== RPL13 – 60S ribosomal protein L13, Cavia porcellus ==

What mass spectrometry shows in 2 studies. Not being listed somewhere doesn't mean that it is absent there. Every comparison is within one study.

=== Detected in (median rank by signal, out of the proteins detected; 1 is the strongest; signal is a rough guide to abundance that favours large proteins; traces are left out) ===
- sclera  #960 of 6100 (1 study)
- retina  #1000 of 6600 (1 study)
- choroid  #1100 of 6700 (1 study)

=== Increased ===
- aortic constriction plus isoproterenol heart failure vs sham control, in left ventricle free wall of guinea pig hearts: 1.3x (n=4)